# Chaetomium thermophilum CTHT_0067780 – Aspartokinase [G0SGW2]

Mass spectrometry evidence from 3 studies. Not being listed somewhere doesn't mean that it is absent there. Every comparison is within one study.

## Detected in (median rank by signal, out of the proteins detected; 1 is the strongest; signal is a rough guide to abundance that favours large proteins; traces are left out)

* cultured cells	#390 of 5000 (1 study)
* mycelium	#2000 of 3700 (1 study)

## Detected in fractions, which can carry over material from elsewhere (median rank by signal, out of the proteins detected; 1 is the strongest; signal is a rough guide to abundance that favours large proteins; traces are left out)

* cultured cells, high-molecular-weight SEC fractions	#390 of 3000 (1 study)